## DNM1 (dynamin GTPase), Sus scrofa

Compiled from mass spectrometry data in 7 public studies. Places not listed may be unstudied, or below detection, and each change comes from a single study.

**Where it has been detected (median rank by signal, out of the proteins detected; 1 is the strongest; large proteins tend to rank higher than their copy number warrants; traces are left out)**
* cerebral cortex	#55 of 4600 (1 study)
* caudate nucleus	#94 of 5100 (1 study)
* endometrium	#2200 of 5100 (1 study)
* longissimus dorsi muscle	#2800 of 5100 (1 study)
* pituitary gland	#3700 of 6400 (1 study)
* lung	#4100 of 6100 (1 study)
* pancreas	#4100 of 6000 (1 study)

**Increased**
* Duchenne muscular dystrophy model (DMD exon 52 deletion) vs wild type, in skeletal muscle (tibialis cranialis) of 3.5-month-old pigs: 2.7-fold (n=3)